Torsin 1A interacting protein 1 (TOR1AIP1), Chlorocebus sabaeus

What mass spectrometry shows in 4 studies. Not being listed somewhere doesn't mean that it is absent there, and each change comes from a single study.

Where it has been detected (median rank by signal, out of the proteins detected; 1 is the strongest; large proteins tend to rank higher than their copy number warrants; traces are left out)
- COS-7 cells: #1500 of 7900 (1 study)
- Vero E6 cells (Chlorocebus sabaeus with Severe acute respiratory syndrome coronavirus 2): #1200 of 4400 (3 studies, 780 to 1400)
- Vero E6 cells: #1400 of 5100 (2 studies)